## G3NN36 – Alpha-2-macroglobulin-like, Gasterosteus aculeatus

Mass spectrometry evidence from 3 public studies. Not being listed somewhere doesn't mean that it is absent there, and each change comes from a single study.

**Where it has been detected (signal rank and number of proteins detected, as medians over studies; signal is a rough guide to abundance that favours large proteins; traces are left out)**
• body cavity fluid (Gasterosteus aculeatus with Schistocephalus solidus): #8 of 180 (1 study)
• body cavity fluid: #10 of 150 (1 study)
• gill: #140 of 1200 (1 study)
• liver: #270 of 710 (1 study)